# Ganglioside-induced differentiation-associated protein 2 (GDAP2) in Bos taurus

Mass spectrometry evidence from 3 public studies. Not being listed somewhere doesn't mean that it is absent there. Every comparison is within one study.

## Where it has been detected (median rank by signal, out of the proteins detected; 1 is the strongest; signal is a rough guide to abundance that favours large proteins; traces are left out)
8-12 cell embryo: rank 690 of 1600 (1 study)
myoblasts: rank 1400 of 4800 (1 study)
embryo: rank 930 of 1700 (1 study)
4-6 cell embryo: rank 950 of 1600 (1 study)